# GPT2 (Glutamic--pyruvic transaminase 2) in Chlorocebus sabaeus [A0A0D9QZS1]

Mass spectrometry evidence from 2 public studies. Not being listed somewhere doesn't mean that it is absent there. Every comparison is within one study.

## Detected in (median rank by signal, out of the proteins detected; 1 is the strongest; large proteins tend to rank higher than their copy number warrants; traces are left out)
- Vero E6 cells	rank 2700 of 6100 (1 study)
- Vero E6 cells (Chlorocebus sabaeus with Severe acute respiratory syndrome coronavirus 2)	rank 2800 of 6100 (1 study)
- COS-7 cells	rank 3300 of 7900 (1 study)